Title: 5568717 DEK C-terminal domain-containing protein in Aedes aegypti

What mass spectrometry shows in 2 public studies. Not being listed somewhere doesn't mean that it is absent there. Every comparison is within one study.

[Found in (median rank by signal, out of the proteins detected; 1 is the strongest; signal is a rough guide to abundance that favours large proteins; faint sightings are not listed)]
larva  rank 510 of 860 (1 study)
Aag-2 cells (Aedes aegypti with Chikungunya virus)  rank 650 of 1300 (1 study)
Aag-2 cells  rank 700 of 1400 (1 study)